## Liver lipids of BALB/c mice bearing LIF-deficient versus parental C26 colon tumours, fed

C26 colon carcinoma cells grown in BALB/c mice cause cancer cachexia, which has been linked to tumour-secreted leukemia inhibitory factor (LIF). Mice were implanted with parental C26 cells or C26 cells in which LIF was knocked out. Livers were collected from fed animals and their lipids profiled by LC-MS.

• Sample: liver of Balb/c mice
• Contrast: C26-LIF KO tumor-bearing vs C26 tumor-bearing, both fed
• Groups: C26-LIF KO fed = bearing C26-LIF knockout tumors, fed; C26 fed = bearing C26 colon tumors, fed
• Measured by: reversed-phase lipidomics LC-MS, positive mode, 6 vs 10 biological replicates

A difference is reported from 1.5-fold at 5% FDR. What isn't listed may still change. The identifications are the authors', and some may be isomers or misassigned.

Of 467 compounds tested, none was higher and 3 lower in “C26-LIF KO fed” than in “C26 fed”.

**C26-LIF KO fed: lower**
{"name": "SM 18:1;O2/18:3", "factor": "1.8-fold", "consistent_replicates": "6/6"}
{"name": "SM 18:1;O2/16:0", "factor": "1.7-fold", "consistent_replicates": "6/6"}
{"name": "SM 18:1;O2/24:2", "factor": "1.6-fold", "consistent_replicates": "6/6"}

Three sphingomyelin species differ, and each is lower in mice carrying LIF-deficient tumours.